== crol (CROL ALPHA), Drosophila melanogaster ==

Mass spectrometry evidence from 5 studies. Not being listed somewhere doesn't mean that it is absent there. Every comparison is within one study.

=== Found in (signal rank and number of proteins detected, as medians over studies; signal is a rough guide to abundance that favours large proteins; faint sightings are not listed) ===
- S2R+ cells: #2900 of 4200 (1 study)
- head: #3300 of 5300 (1 study)
- prepupa: #3800 of 6900 (1 study)
- larva: #3500 of 5000 (1 study)

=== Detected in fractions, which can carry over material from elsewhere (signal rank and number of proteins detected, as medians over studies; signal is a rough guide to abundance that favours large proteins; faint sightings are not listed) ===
- Kc167 cells, nucleus: #490 of 3600 (1 study)

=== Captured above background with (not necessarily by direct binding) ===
- detour:GFP pull-down vs GFP alone [anti-GFP pull-downs from Drosophila S2 cells vs anti-GFP pull-downs from Drosophila S2 cells expressing GFP]: quantified only in detour:GFP (n=3)